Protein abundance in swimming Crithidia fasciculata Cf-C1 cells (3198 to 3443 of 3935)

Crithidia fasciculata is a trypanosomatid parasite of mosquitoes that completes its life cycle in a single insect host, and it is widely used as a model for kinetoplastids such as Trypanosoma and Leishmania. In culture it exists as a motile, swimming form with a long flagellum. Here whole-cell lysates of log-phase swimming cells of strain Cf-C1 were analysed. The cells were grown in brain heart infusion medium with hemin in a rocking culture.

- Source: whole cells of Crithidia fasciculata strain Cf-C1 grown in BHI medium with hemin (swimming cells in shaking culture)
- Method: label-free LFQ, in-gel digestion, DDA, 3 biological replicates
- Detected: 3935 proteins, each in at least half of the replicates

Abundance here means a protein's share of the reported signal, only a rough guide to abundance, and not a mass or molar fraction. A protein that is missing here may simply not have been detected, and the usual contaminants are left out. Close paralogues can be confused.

3198. CFAC1_200014300, DnaJ domain containing protein, putative [CFAC1_200014300.1-p1] [6.8 ppm]
3199. CFAC1_260009200, hypothetical protein, conserved [CFAC1_260009200.1-p1] [6.8 ppm]
3200. CFAC1_270033400, Protein of unknown function DUF84, putative [CFAC1_270033400.1-p1] [6.8 ppm]
3201. CFAC1_280039200, phytoene synthase, putative [CFAC1_280039200.1-p1] [6.8 ppm]
3202. CFAC1_180030200, hypothetical protein, conserved [CFAC1_180030200.1-p1] [6.8 ppm]
3203. CFAC1_150006800, Domain of unknown function (DUF1767), putative [CFAC1_150006800.1-p1] [6.8 ppm]
3204. CFAC1_290060500, hypothetical protein, conserved [CFAC1_290060500.1-p1] [6.8 ppm]
3205. CFAC1_250050300, hypothetical protein, conserved [CFAC1_250050300.1-p1] [6.8 ppm]
3206. CFAC1_220030900, hypothetical protein, conserved [CFAC1_220030900.1-p1] [6.7 ppm]
3207. CFAC1_260054000, hypothetical protein, conserved [CFAC1_260054000.1-p1] [6.7 ppm]
3208. CFAC1_170015900, Ankyrin repeats (3 copies), putative [CFAC1_170015900.1-p1] [6.7 ppm]
3209. CFAC1_250016000, zinc finger protein family member, putative [CFAC1_250016000.1-p1] [6.7 ppm]
3210. CFAC1_080015400, Qa-SNARE protein, putative [CFAC1_080015400.1-p1] [6.7 ppm]
3211. CFAC1_290067600, hypothetical protein, conserved [CFAC1_290067600.1-p1] [6.7 ppm]
3212. CFAC1_160028600, hypothetical protein, conserved [CFAC1_160028600.1-p1] [6.7 ppm]
3213. CFAC1_230010700, vacuolar protein sorting-associated protein 33, putative [CFAC1_230010700.1-p1] [6.7 ppm]
3214. CFAC1_260042000, hypothetical protein, conserved [CFAC1_260042000.1-p1] [6.7 ppm]
3215. CFAC1_240047400, hypothetical protein, conserved [CFAC1_240047400.1-p1] [6.7 ppm]
3216. CFAC1_220016900, hypothetical protein, conserved [CFAC1_220016900.1-p1] [6.7 ppm]
3217. CFAC1_260024500, Ciliary BBSome complex subunit 2, N-terminal/Ciliary BBSome complex subunit 2, middle region/Ciliary BBSome complex subu [CFAC1_260024500.1-p1] [6.7 ppm]
3218. CFAC1_230052700, hypothetical protein, conserved [CFAC1_230052700.1-p1] [6.7 ppm]
3219. CFAC1_170029200, hypothetical protein, conserved [CFAC1_170029200.1-p1] [6.6 ppm]
3220. CFAC1_130026100, calcineurin b subunit [CFAC1_130026100.1-p1] [6.6 ppm]
3221. CFAC1_220031400, Lipase (class 3), putative [CFAC1_220031400.1-p1] [6.6 ppm]
3222. CFAC1_220038500, AMP deaminase, putative [CFAC1_220038500.1-p1] [6.6 ppm]
3223. CFAC1_200036600, hypothetical protein, conserved [CFAC1_200036600.1-p1] [6.6 ppm]
3224. CFAC1_290047100, EAP30/Vps36 family, putative [CFAC1_290047100.1-p1] [6.6 ppm]
3225. CFAC1_290019200, TROVE domain/NACHT domain/WD domain, G-beta repeat, putative [CFAC1_290019200.1-p1] [6.6 ppm]
3226. CFAC1_260026200, hypothetical protein, conserved [CFAC1_260026200.1-p1] [6.6 ppm]
3227. CFAC1_270014600, C-5 sterol desaturase, putative [CFAC1_270014600.1-p1] [6.6 ppm]
3228. CFAC1_190040300, kinteoplast poly(A) polymerase complex 1 subunit, putative [CFAC1_190040300.1-p1] [6.6 ppm]
3229. CFAC1_210032300, WD domain, G-beta repeat, putative [CFAC1_210032300.1-p1] [6.5 ppm]
3230. CFAC1_120021400, Arrestin (or S-antigen), N-terminal domain containing protein, putative [CFAC1_120021400.1-p1] [6.5 ppm]
3231. CFAC1_190039000, GPI transamidase component Tta1, putative [CFAC1_190039000.1-p1] [6.5 ppm]
3232. CFAC1_150023400, 5-formyltetrahydrofolate cyclo-ligase family, putative [CFAC1_150023400.1-p1] [6.5 ppm]
3233. CFAC1_240018200, CRAL/TRIO domain containing protein, putative [CFAC1_240018200.1-p1] [6.5 ppm]
3234. CFAC1_220023200, TAP42-like family, putative [CFAC1_220023200.1-p1] [6.5 ppm]
3235. CFAC1_300006700, hypothetical protein, conserved [CFAC1_300006700.1-p1] [6.5 ppm]
3236. CFAC1_290051600, Dynamin family, putative [CFAC1_290051600.1-p1] [6.5 ppm]
3237. CFAC1_110009900, inositol polyphosphate kinase-like protein, putative [CFAC1_110009900.1-p1] [6.5 ppm]
3238. CFAC1_290057200, hypothetical protein, conserved [CFAC1_290057200.1-p1] [6.5 ppm]
3239. CFAC1_270055900, hypothetical protein, conserved [CFAC1_270055900.1-p1] [6.5 ppm]
3240. CFAC1_130025900, Ubiquitin-2 like Rad60 SUMO-like, putative [CFAC1_130025900.1-p1] [6.5 ppm]
3241. CFAC1_100008000, FHA domain/Zinc finger, C3HC4 type (RING finger) containing protein, putative [CFAC1_100008000.1-p1] [6.4 ppm]
3242. CFAC1_070016800, inositol-1,4,5-trisphosphate (IP3) 5-phosphatase, putative [CFAC1_070016800.1-p1] [6.4 ppm]
3243. CFAC1_280016100, hypothetical protein, conserved [CFAC1_280016100.1-p1] [6.4 ppm]
3244. CFAC1_300049800, kinetoplast-associated protein 3, putative [CFAC1_300049800.1-p1] [6.4 ppm]
3245. CFAC1_230031300, Frag1/DRAM/Sfk1 family, putative [CFAC1_230031300.1-p1] [6.4 ppm]
3246. CFAC1_240008100, Ring finger containing protein, putative [CFAC1_240008100.1-p1] [6.4 ppm]
3247. CFAC1_200008800, Isochorismatase family, putative [CFAC1_200008800.1-p1] [6.4 ppm]
3248. CFAC1_280043300, hypothetical protein, conserved [CFAC1_280043300.1-p1] [6.4 ppm]
3249. CFAC1_250012800, hypothetical protein, conserved [CFAC1_250012800.1-p1] [6.4 ppm]
3250. CFAC1_150016800, hypothetical protein, conserved [CFAC1_150016800.1-p1] [6.4 ppm]
3251. CFAC1_110021200, protein kinase, putative [CFAC1_110021200.1-p1] [6.4 ppm]
3252. CFAC1_290028600, hypothetical protein, conserved [CFAC1_290028600.1-p1] [6.4 ppm]
3253. CFAC1_220034900, hypothetical protein, conserved [CFAC1_220034900.1-p1] [6.3 ppm]
3254. CFAC1_100025900, WD domain, G-beta repeat, putative [CFAC1_100025900.1-p1] [6.3 ppm]
3255. CFAC1_300093000, Bardet-Biedl syndrome 1 protein homolog (BBS1-like protein 1), putative [CFAC1_300093000.1-p1] [6.3 ppm]
3256. CFAC1_260042900, mannosyltransferase, putative [CFAC1_260042900.1-p1] [6.3 ppm]
3257. CFAC1_230039700, hypothetical protein, conserved [CFAC1_230039700.1-p1] [6.3 ppm]
3258. CFAC1_290069200, small nuclear ribonucleoprotein, putative [CFAC1_290069200.1-p1] [6.3 ppm]
3259. CFAC1_040005600, Dos2-interacting transcription regulator of RNA-Pol-II, putative [CFAC1_040005600.1-p1] [6.3 ppm]
3260. CFAC1_150030400, hypothetical protein, conserved [CFAC1_150030400.1-p1] [6.2 ppm]
3261. CFAC1_300075100, Tyrosine phosphatase family/Tyrosine phosphatase family C-terminal region containing protein, putative [CFAC1_300075100.1-p1] [6.2 ppm]
3262. CFAC1_180017100, hypothetical protein, conserved [CFAC1_180017100.1-p1] [6.2 ppm]
3263. CFAC1_290021200, hypothetical protein, conserved [CFAC1_290021200.1-p1] [6.2 ppm]
3264. CFAC1_190007500, Utp14 protein, putative [CFAC1_190007500.1-p1] [6.2 ppm]
3265. CFAC1_300105600, Dynein heavy chain and region D6 of dynein motor/Ankyrin repeats (3 copies), putative [CFAC1_300105600.1-p1] [6.2 ppm]
3266. CFAC1_140013900, Zn-finger in Ran binding protein and others/FYVE zinc finger containing protein, putative [CFAC1_140013900.1-p1] [6.2 ppm]
3267. CFAC1_280034800, receptor-type adenylate cyclase a-like protein [CFAC1_280034800.1-p1] [6.2 ppm]
3268. CFAC1_260008000, major vault protein-like protein [CFAC1_260008000.1-p1] [6.2 ppm]
3269. CFAC1_080011100, hypothetical protein, conserved [CFAC1_080011100.1-p1] [6.2 ppm]
3270. CFAC1_020021100, hypothetical protein, conserved [CFAC1_020021100.1-p1] [6.2 ppm]
3271. CFAC1_280051900, Esterase PHB depolymerase, putative [CFAC1_280051900.1-p1] [6.2 ppm]
3272. CFAC1_210036700, enoyl-CoA hydratase/Enoyl-CoA isomerase/3- hydroxyacyl-CoA dehydrogenase, putative [CFAC1_210036700.1-p1] [6.2 ppm]
3273. CFAC1_170016400, SNARE protein, putative [CFAC1_170016400.1-p1] [6.2 ppm]
3274. CFAC1_160013900, ribosomal RNA processing protein, putative [CFAC1_160013900.1-p1] [6.2 ppm]
3275. CFAC1_130012800, hypothetical protein, conserved [CFAC1_130012800.1-p1] [6.2 ppm]
3276. CFAC1_280034600, Tubulin binding cofactor C, putative [CFAC1_280034600.1-p1] [6.2 ppm]
3277. CFAC1_150030000, palmitoyl acyltransferase 12, putative [CFAC1_150030000.1-p1] [6.2 ppm]
3278. CFAC1_300043700, protein phosphatase 4 catalytic subunit, putative [CFAC1_300043700.1-p1] [6.2 ppm]
3279. CFAC1_230009300, Leucine Rich repeats (2 copies), putative [CFAC1_230009300.1-p1] [6.2 ppm]
3280. CFAC1_270026600, ABC transporter transmembrane region/ABC transporter, putative [CFAC1_270026600.1-p1] [6.2 ppm]
3281. CFAC1_240041200, myo-inositol-1 phosphatase, putative [CFAC1_240041200.1-p1] [6.2 ppm]
3282. CFAC1_270022400, hypothetical protein, conserved [CFAC1_270022400.1-p1] [6.2 ppm]
3283. CFAC1_120016200, hypothetical protein, conserved [CFAC1_120016200.1-p1] [6.2 ppm]
3284. CFAC1_230046200, Domain of unknown function (DUF4470)/Domain of unknown function (DUF4471), putative [CFAC1_230046200.1-p1] [6.1 ppm]
3285. CFAC1_200035200, START domain containing protein, putative [CFAC1_200035200.1-p1] [6.1 ppm]
3286. CFAC1_050008500, hypothetical protein, conserved [CFAC1_050008500.1-p1] [6.1 ppm]
3287. CFAC1_220032500, long-chain-fatty-acid-CoA ligase, putative [CFAC1_220032500.1-p1] [6.1 ppm]
3288. CFAC1_260040800, AAA domain containing protein, putative [CFAC1_260040800.1-p1] [6.1 ppm]
3289. CFAC1_210040100, D-alanyl-glycyl endopeptidase-like protein [CFAC1_210040100.1-p1] [6.1 ppm]
3290. CFAC1_090017500, hypothetical protein, conserved [CFAC1_090017500.1-p1] [6.1 ppm]
3291. CFAC1_170010100, lipoic acid synthetase, mitochondrial precursor, putative [CFAC1_170010100.1-p1] [6.1 ppm]
3292. CFAC1_300035700, Methyltransferase domain containing protein, putative [CFAC1_300035700.1-p1] [6.1 ppm]
3293. CFAC1_280064200, Cullin binding, putative [CFAC1_280064200.1-p1] [6 ppm]
3294. CFAC1_210029600, aldo-keto reductase-like protein [CFAC1_210029600.1-p1] [6 ppm]
3295. CFAC1_300056400, IQ calmodulin-binding motif containing protein, putative [CFAC1_300056400.1-p1] [6 ppm]
3296. CFAC1_200015900, hypothetical protein, conserved [CFAC1_200015900.1-p1] [6 ppm]
3297. CFAC1_050013700, hypothetical protein, conserved [CFAC1_050013700.1-p1] [6 ppm]
3298. CFAC1_300024500, haloacid dehalogenase-like hydrolase, putative [CFAC1_300024500.1-p1] [6 ppm]
3299. CFAC1_280008300, trans-splicing factor, putative [CFAC1_280008300.1-p1] [6 ppm]
3300. CFAC1_170013300, hypothetical protein [CFAC1_170013300.1-p1] [6 ppm]
3301. CFAC1_010005600, translation initiation factor EIF-2b alpha subunit, putative [CFAC1_010005600.1-p1] [6 ppm]
3302. CFAC1_300024400, haloacid dehalogenase-like hydrolase-like protein [CFAC1_300024400.1-p1] [6 ppm]
3303. CFAC1_230052200, hypothetical protein, conserved [CFAC1_230052200.1-p1] [6 ppm]
3304. CFAC1_280039300, signal recognition particle receptor like protein, putative [CFAC1_280039300.1-p1] [6 ppm]
3305. CFAC1_250037200, hypothetical protein, conserved [CFAC1_250037200.1-p1] [6 ppm]
3306. CFAC1_230042200, Protein of unknown function (DUF778), putative [CFAC1_230042200.1-p1] [5.9 ppm]
3307. CFAC1_030006000, folate/biopterin transporter, putative [CFAC1_030006000.1-p1] [5.9 ppm]
3308. CFAC1_130024600, Glutathione S-transferase, C-terminal domain containing protein, putative [CFAC1_130024600.1-p1] [5.9 ppm]
3309. CFAC1_240006600, hypothetical protein, conserved [CFAC1_240006600.1-p1] [5.9 ppm]
3310. CFAC1_270023500, hypothetical protein, conserved [CFAC1_270023500.1-p1] [5.9 ppm]
3311. CFAC1_220025300, MYND finger domain-like protein [CFAC1_220025300.1-p1] [5.9 ppm]
3312. CFAC1_260007900, hypothetical protein, conserved [CFAC1_260007900.1-p1] [5.9 ppm]
3313. CFAC1_290062800, hypothetical protein, conserved [CFAC1_290062800.1-p1] [5.9 ppm]
3314. CFAC1_250013400, DNAJ protein-like protein [CFAC1_250013400.1-p1] [5.8 ppm]
3315. CFAC1_280032500, DEAD/DEAH box helicase/Helicase conserved C-terminal domain containing protein, putative [CFAC1_280032500.1-p1] [5.8 ppm]
3316. CFAC1_190007700, U2 small nuclear ribonucleoprotein 40K, putative [CFAC1_190007700.1-p1] [5.8 ppm]
3317. CFAC1_170019800, tRNA pseudouridine synthase A-like protein [CFAC1_170019800.1-p1] [5.8 ppm]
3318. CFAC1_280055700, 2OG-Fe(II) oxygenase superfamily, putative [CFAC1_280055700.1-p1] [5.8 ppm]
3319. CFAC1_100013200, serine/threonine protein phosphatase, putative [CFAC1_100013200.1-p1] [5.8 ppm]
3320. CFAC1_100010700, unspecified product [CFAC1_100010700.1-p1] [5.8 ppm]
3321. CFAC1_280023500, ABC transporter, putative [CFAC1_280023500.1-p1] [5.8 ppm]
3322. CFAC1_300014400, RNA polymerase I [CFAC1_300014400.1-p1] [5.8 ppm]
3323. CFAC1_210038700, ubiquitin-conjugating enzyme, putative [CFAC1_210038700.1-p1] [5.8 ppm]
3324. CFAC1_100016200, Methyltransferase TYW3, putative [CFAC1_100016200.1-p1] [5.8 ppm]
3325. CFAC1_150029200, hypothetical protein, conserved [CFAC1_150029200.1-p1] [5.8 ppm]
3326. CFAC1_290013800, Cullin family/Cullin protein neddylation domain containing protein, putative [CFAC1_290013800.1-p1] [5.8 ppm]
3327. CFAC1_250033300, unspecified product [CFAC1_250033300.1-p1] [5.8 ppm]
3328. CFAC1_230021200, Histone methylation protein DOT1, putative [CFAC1_230021200.1-p1] [5.8 ppm]
3329. CFAC1_090019400, kinesin, putative [CFAC1_090019400.1-p1] [5.8 ppm]
3330. CFAC1_140013300, hypothetical protein, conserved [CFAC1_140013300.1-p1] [5.7 ppm]
3331. CFAC1_230011500, KIF-1 binding protein C terminal, putative [CFAC1_230011500.1-p1] [5.7 ppm]
3332. CFAC1_290042600, Domain of Unknown Function (DUF1042), putative [CFAC1_290042600.1-p1] [5.7 ppm]
3333. CFAC1_250008800, SET domain protein, putative [CFAC1_250008800.1-p1] [5.7 ppm]
3334. CFAC1_260006600, hypothetical protein, conserved [CFAC1_260006600.1-p1] [5.7 ppm]
3335. CFAC1_080022600, proteasome regulatory non-ATP-ase subunit, putative [CFAC1_080022600.1-p1] [5.7 ppm]
3336. CFAC1_280076500, methyltransferase, putative [CFAC1_280076500.1-p1] [5.7 ppm]
3337. CFAC1_240032500, Tetratricopeptide repeat, putative [CFAC1_240032500.1-p1] [5.7 ppm]
3338. CFAC1_300103200, folate/biopterin transporter, putative [CFAC1_300103200.1-p1] [5.7 ppm]
3339. CFAC1_300106300, Bacterial transferase hexapeptide (six repeats), putative [CFAC1_300106300.1-p1] [5.7 ppm]
3340. CFAC1_230031700, hypothetical protein, conserved [CFAC1_230031700.1-p1] [5.7 ppm]
3341. CFAC1_300085400, zinc finger protein, putative [CFAC1_300085400.1-p1] [5.7 ppm]
3342. CFAC1_290048000, ubiquitin-conjugating enzyme, putative [CFAC1_290048000.1-p1] [5.7 ppm]
3343. CFAC1_040018300, hypothetical protein, conserved [CFAC1_040018300.1-p1] [5.7 ppm]
3344. CFAC1_240029200, 3-keto-dihydrosphingosine reductase [CFAC1_240029200.1-p1] [5.6 ppm]
3345. CFAC1_020014900, Flavodoxin/Radical SAM superfamily/Wyosine base formation, putative [CFAC1_020014900.1-p1] [5.6 ppm]
3346. CFAC1_270059500, hypothetical protein, conserved [CFAC1_270059500.1-p1] [5.6 ppm]
3347. CFAC1_260061800, hypothetical protein, conserved [CFAC1_260061800.1-p1] [5.6 ppm]
3348. CFAC1_140009300, hypothetical protein, conserved [CFAC1_140009300.1-p1] [5.6 ppm]
3349. CFAC1_080006000, Isy1-like splicing family, putative [CFAC1_080006000.1-p1] [5.6 ppm]
3350. CFAC1_280065100, Gcd10p family, putative [CFAC1_280065100.1-p1] [5.6 ppm]
3351. CFAC1_090011100, DnaJ domain containing protein, putative [CFAC1_090011100.1-p1] [5.6 ppm]
3352. CFAC1_240017600, Galactose oxidase, central domain/Kelch motif containing protein, putative [CFAC1_240017600.1-p1] [5.5 ppm]
3353. CFAC1_300097000, Cysteine-rich motif following a subset of SET domains/SET (Su(var)3-9, Enhancer-of-zeste, Trithorax) domain containing p [CFAC1_300097000.1-p1] [5.5 ppm]
3354. CFAC1_250014500, Protein C21orf2 homolog, putative [CFAC1_250014500.1-p1] [5.5 ppm]
3355. CFAC1_220024200, Protein of unknown function (DUF1295), putative [CFAC1_220024200.1-p1] [5.5 ppm]
3356. CFAC1_300013600, SNARE associated Golgi protein, putative [CFAC1_300013600.1-p1] [5.5 ppm]
3357. CFAC1_260046800, hypothetical protein, conserved [CFAC1_260046800.1-p1] [5.5 ppm]
3358. CFAC1_190035300, ATP-dependent RNA helicase, putative [CFAC1_190035300.1-p1] [5.5 ppm]
3359. CFAC1_180021900, Tetratricopeptide repeat, putative [CFAC1_180021900.1-p1] [5.5 ppm]
3360. CFAC1_240009100, Tim10/DDP family zinc finger containing protein, putative [CFAC1_240009100.1-p1] [5.5 ppm]
3361. CFAC1_180023800, Carbonic anhydrase, putative [CFAC1_180023800.1-p1] [5.5 ppm]
3362. CFAC1_060018400, 60S acidic ribosomal protein, putative [CFAC1_060018400.1-p1] [5.5 ppm]
3363. CFAC1_220017000, Pleckstrin homology domain, putative [CFAC1_220017000.1-p1] [5.4 ppm]
3364. CFAC1_150030900, Qb-SNARE protein, putative [CFAC1_150030900.1-p1] [5.4 ppm]
3365. CFAC1_170009100, hypothetical protein, conserved [CFAC1_170009100.1-p1] [5.4 ppm]
3366. CFAC1_280026600, hypothetical protein, conserved [CFAC1_280026600.1-p1] [5.4 ppm]
3367. CFAC1_280078500, Protein of unknown function (DUF2453)/EF-hand domain containing protein, putative [CFAC1_280078500.1-p1] [5.4 ppm]
3368. CFAC1_240005500, phosphate-Repressible Phosphate Permease-like protein [CFAC1_240005500.1-p1] [5.4 ppm]
3369. CFAC1_210013700, hypothetical protein, conserved [CFAC1_210013700.1-p1] [5.4 ppm]
3370. CFAC1_120010300, tubulin tyrosine ligase, putative [CFAC1_120010300.1-p1] [5.4 ppm]
3371. CFAC1_240005200, hypothetical protein, conserved [CFAC1_240005200.1-p1] [5.4 ppm]
3372. CFAC1_290071200, Peptidase family C78, putative [CFAC1_290071200.1-p1] [5.4 ppm]
3373. CFAC1_280016000, hypothetical protein, conserved [CFAC1_280016000.1-p1] [5.4 ppm]
3374. CFAC1_100014200, Histidine phosphatase superfamily (branch 1), putative [CFAC1_100014200.1-p1] [5.4 ppm]
3375. CFAC1_150030800, RING-H2 zinc finger containing protein, putative [CFAC1_150030800.1-p1] [5.4 ppm]
3376. CFAC1_230023500, RNA editing complex protein MP46 [CFAC1_230023500.1-p1] [5.4 ppm]
3377. CFAC1_280057400, Domain of unknown function (DUF4496), putative [CFAC1_280057400.1-p1] [5.4 ppm]
3378. CFAC1_230016900, diacylglycerol acyltransferase, putative [CFAC1_230016900.1-p1] [5.3 ppm]
3379. CFAC1_200019000, hypothetical protein, conserved [CFAC1_200019000.1-p1] [5.3 ppm]
3380. CFAC1_290053800, hypothetical protein, conserved [CFAC1_290053800.1-p1] [5.3 ppm]
3381. CFAC1_300051000, hypothetical protein, conserved [CFAC1_300051000.1-p1] [5.3 ppm]
3382. CFAC1_270011900, hypothetical protein [CFAC1_270011900.1-p1] [5.3 ppm]
3383. CFAC1_130027500, SET domain containing protein, putative [CFAC1_130027500.1-p1] [5.3 ppm]
3384. CFAC1_280057100, hypothetical protein, conserved [CFAC1_280057100.1-p1] [5.3 ppm]
3385. CFAC1_040009600, hypothetical protein, conserved [CFAC1_040009600.1-p1] [5.3 ppm]
3386. CFAC1_090006100, hypothetical protein, conserved [CFAC1_090006100.1-p1] [5.3 ppm]
3387. CFAC1_130029600, hypothetical protein, conserved [CFAC1_130029600.1-p1] [5.3 ppm]
3388. CFAC1_100018900, U3 small nucleolar ribonucleoprotein protein MPP10, putative [CFAC1_100018900.1-p1] [5.3 ppm]
3389. CFAC1_190039700, superoxide dismutase, putative [CFAC1_190039700.1-p1] [5.3 ppm]
3390. CFAC1_190031400, hypothetical protein, conserved [CFAC1_190031400.1-p1] [5.3 ppm]
3391. CFAC1_280008400, Ankyrin repeats (3 copies), putative [CFAC1_280008400.1-p1] [5.3 ppm]
3392. CFAC1_120011200, hypothetical protein, conserved [CFAC1_120011200.1-p1] [5.3 ppm]
3393. CFAC1_290055900, phospholipid-transporting ATPase-like protein [CFAC1_290055900.1-p1] [5.2 ppm]
3394. CFAC1_300047700, Leucine-rich repeat - CC (cysteine-containing) subfamily, putative [CFAC1_300047700.1-p1] [5.2 ppm]
3395. CFAC1_300060500, hypothetical protein [CFAC1_300060500.1-p1] [5.2 ppm]
3396. CFAC1_260045900, hypothetical protein, conserved [CFAC1_260045900.1-p1] [5.2 ppm]
3397. CFAC1_130021500, hypothetical protein, conserved [CFAC1_130021500.1-p1] [5.2 ppm]
3398. CFAC1_040021900, Protein of unknown function (DUF1861), putative [CFAC1_040021900.1-p1] [5.2 ppm]
3399. CFAC1_240039400, p-glycoprotein [CFAC1_240039400.1-p1] [5.2 ppm]
3400. CFAC1_200031500, Ubiquinone biosynthesis protein COQ7, putative [CFAC1_200031500.1-p1] [5.1 ppm]
3401. CFAC1_080012500, hypothetical protein, conserved [CFAC1_080012500.1-p1] [5.1 ppm]
3402. CFAC1_260039300, DNAJ domain protein, putative [CFAC1_260039300.1-p1] [5.1 ppm]
3403. CFAC1_300032800, Zinc-finger (CX5CX6HX5H) motif/Uncharacterised conserved protein (DUF2228), putative [CFAC1_300032800.1-p1] [5.1 ppm]
3404. CFAC1_300079500, pentatricopeptide repeat domain containing protein, putative [CFAC1_300079500.1-p1] [5.1 ppm]
3405. CFAC1_170025000, GIPL galf transferase, putative [CFAC1_170025000.1-p1] [5.1 ppm]
3406. CFAC1_020016200, hypothetical protein, conserved [CFAC1_020016200.1-p1] [5.1 ppm]
3407. CFAC1_240024800, hypothetical protein [CFAC1_240024800.1-p1] [5.1 ppm]
3408. CFAC1_060021600, mitochondrial carrier protein, putative [CFAC1_060021600.1-p1] [5.1 ppm]
3409. CFAC1_200032000, Acyltransferase, putative [CFAC1_200032000.1-p1] [5.1 ppm]
3410. CFAC1_300018900, Amastin surface glycoprotein, putative [CFAC1_300018900.1-p1] [5.1 ppm]
3411. CFAC1_300049600, TPR repeat/Tetratricopeptide repeat, putative [CFAC1_300049600.1-p1] [5.1 ppm]
3412. CFAC1_290066000, adenosine kinase-like protein [CFAC1_290066000.1-p1] [5 ppm]
3413. CFAC1_140023100, hypothetical protein, conserved [CFAC1_140023100.1-p1] [5 ppm]
3414. CFAC1_300040300, tRNA methyltransferase complex GCD14 subunit, putative [CFAC1_300040300.1-p1] [5 ppm]
3415. CFAC1_250020200, hypothetical protein, conserved [CFAC1_250020200.1-p1] [5 ppm]
3416. CFAC1_190031200, hypothetical protein, conserved [CFAC1_190031200.1-p1] [5 ppm]
3417. CFAC1_120006900, 2OG-Fe(II) oxygenase superfamily, putative [CFAC1_120006900.1-p1] [5 ppm]
3418. CFAC1_300060800, hypothetical protein [CFAC1_300060800.1-p1] [5 ppm]
3419. CFAC1_190038000, hypothetical protein, conserved [CFAC1_190038000.1-p1] [5 ppm]
3420. CFAC1_300052800, zinc-finger of a C2HC-type, putative [CFAC1_300052800.1-p1] [5 ppm]
3421. CFAC1_250029900, hypothetical protein, conserved [CFAC1_250029900.1-p1] [5 ppm]
3422. CFAC1_050013400, ubiquitin activating enzyme, putative [CFAC1_050013400.1-p1] [5 ppm]
3423. CFAC1_300060100, metacaspase [CFAC1_300060100.1-p1] [4.9 ppm]
3424. CFAC1_150013300, hypothetical protein, conserved [CFAC1_150013300.1-p1] [4.9 ppm]
3425. CFAC1_050023000, AAA family ATPase, putative [CFAC1_050023000.1-p1] [4.9 ppm]
3426. CFAC1_300082500, EF-hand domain pair, putative [CFAC1_300082500.1-p1] [4.9 ppm]
3427. CFAC1_190031700, ribosome biogenesis protein TSR3, putative [CFAC1_190031700.1-p1] [4.9 ppm]
3428. CFAC1_230037700, cation transporter, putative [CFAC1_230037700.1-p1] [4.9 ppm]
3429. CFAC1_230022300, hypothetical protein, conserved [CFAC1_230022300.1-p1] [4.9 ppm]
3430. CFAC1_300102400, RNA pseudouridylate synthase, putative [CFAC1_300102400.1-p1] [4.9 ppm]
3431. CFAC1_270012200, hypothetical protein, conserved [CFAC1_270012200.1-p1] [4.8 ppm]
3432. CFAC1_280055300, Calponin homology domain containing protein, putative [CFAC1_280055300.1-p1] [4.8 ppm]
3433. CFAC1_060021200, zinc finger (CCCH type) protein, putative [CFAC1_060021200.1-p1] [4.8 ppm]
3434. CFAC1_100023100, hypothetical protein, conserved [CFAC1_100023100.1-p1] [4.8 ppm]
3435. CFAC1_260034000, Rio2, N-terminal/RIO1 family, putative [CFAC1_260034000.1-p1] [4.8 ppm]
3436. CFAC1_030011100, hypothetical protein, conserved [CFAC1_030011100.1-p1] [4.8 ppm]
3437. CFAC1_220034200, hypothetical protein, conserved [CFAC1_220034200.1-p1] [4.8 ppm]
3438. CFAC1_190011700, Sulfite exporter TauE/SafE, putative [CFAC1_190011700.1-p1] [4.8 ppm]
3439. CFAC1_280076700, hypothetical protein, conserved [CFAC1_280076700.1-p1] [4.8 ppm]
3440. CFAC1_280045400, Regulator of chromosome condensation (RCC1) repeat, putative [CFAC1_280045400.1-p1] [4.8 ppm]
3441. CFAC1_200021500, hypothetical protein, conserved [CFAC1_200021500.1-p1] [4.8 ppm]
3442. CFAC1_260045100, RNA-binding protein, putative [CFAC1_260045100.1-p1] [4.8 ppm]
3443. CFAC1_160015200, serine peptidase, Clan S-, family S54, putative [CFAC1_160015200.1-p1] [4.8 ppm]